**Caenorhabditis elegans hpo-35 – PB1 domain-containing protein [Q93726]**

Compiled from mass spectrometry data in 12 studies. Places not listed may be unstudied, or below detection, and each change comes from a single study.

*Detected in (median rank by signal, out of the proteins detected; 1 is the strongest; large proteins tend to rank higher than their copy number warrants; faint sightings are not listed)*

- gonad | no. 1800 of 2700 (1 study)
- whole animal | no. 2700 of 5000 (3 studies, 2500 to 3000)
- whole organism | no. 3000 of 4900 (2 studies, 2800 to 3300)
- young adult | no. 3400 of 5400 (1 study)
- whole body | no. 3400 of 5100 (3 studies, 2900 to 3400)

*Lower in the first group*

- insoluble protein aggregates from Caenorhabditis elegans | day 6 vs day 0, wild type | 1.7x (n=3)

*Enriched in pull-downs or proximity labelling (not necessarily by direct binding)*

- streptavidin pull-downs of biotinylated proteins from whole Caenorhabditis elegans animals | DAF-16::TurboID pull-down vs control line pull-down, wild-type background | 69x (n=3)
- streptavidin pull-downs of biotinylated proteins from whole Caenorhabditis elegans animals | DAF-16::TurboID pull-down in daf-2(e1370) vs control line pull-down | 67x (n=3)